Title: Tubulin-specific chaperone A (tbca-1), Caenorhabditis elegans

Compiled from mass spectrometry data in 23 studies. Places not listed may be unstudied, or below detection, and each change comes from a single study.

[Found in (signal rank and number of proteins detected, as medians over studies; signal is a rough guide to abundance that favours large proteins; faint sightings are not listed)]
  whole worm | no. 420 of 1400 (1 study)
  whole organism | no. 900 of 4100 (6 studies, 580 to 3200)
  dauer larva | no. 1000 of 3100 (1 study)
  embryo | no. 820 of 1900 (1 study)
  whole body | no. 1300 of 5100 (5 studies, 1000 to 3500)
  whole animal | no. 1400 of 4300 (3 studies, 900 to 2600)
  larva | no. 1300 of 3300 (1 study)
  gonad | no. 1400 of 2500 (1 study)
  intestine | no. 1400 of 2100 (1 study)
  adult worm | no. 1400 of 2100 (1 study)
  young adult | no. 2600 of 5200 (2 studies, 1800 to 3400)

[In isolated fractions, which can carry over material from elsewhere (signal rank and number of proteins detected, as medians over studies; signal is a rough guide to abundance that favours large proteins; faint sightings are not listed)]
  whole-animal lysate, soluble fraction | no. 1100 of 4000 (1 study)

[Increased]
  adult day 10 vs adult day 1 [single whole adult Caenorhabditis elegans worms]: 2.4x (n=10)
  adult day 5 vs adult day 1 [single whole adult Caenorhabditis elegans worms]: 1.9x (n=11)
  UV-B (60 mJ/cm2, 6 h) vs mock treatment [whole L1 larvae of Caenorhabditis elegans (wild type N2)]: 1.8x (n=5)
  UV-B (60 mJ/cm2, 6 h) vs mock treatment [whole L1 larvae of Caenorhabditis elegans lin-52(n771) mutants]: 2x (n=5)
  day 5 vs day 1 of adulthood, wild type [whole adult C. elegans worms]: 2.9x (n=4)
  daf-2(e1370) vs wild type, both at day 15 of adulthood [whole adult C. elegans worms]: 2.3x (n=4)

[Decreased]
  metformin (100 mM) vs untreated, in wild-type worms [whole wild-type Caenorhabditis elegans worms grown on E. coli]: 1.6x (n=3)

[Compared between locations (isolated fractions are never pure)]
  gonad vs intestine, tissue pooled from five worms [Caenorhabditis elegans]: 1.6x higher (n=4)